## NP_001131101.1, endoplasmic reticulum resident protein 44 precursor, Sus scrofa

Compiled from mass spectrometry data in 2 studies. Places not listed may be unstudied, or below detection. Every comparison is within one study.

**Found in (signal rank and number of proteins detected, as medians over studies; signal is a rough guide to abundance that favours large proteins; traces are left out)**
- muscle satellite cells — rank 710 of 2700 (1 study)
- skeletal muscle (upper arm) — rank 960 of 1600 (1 study)
- skeletal muscle — rank 1100 of 2100 (1 study)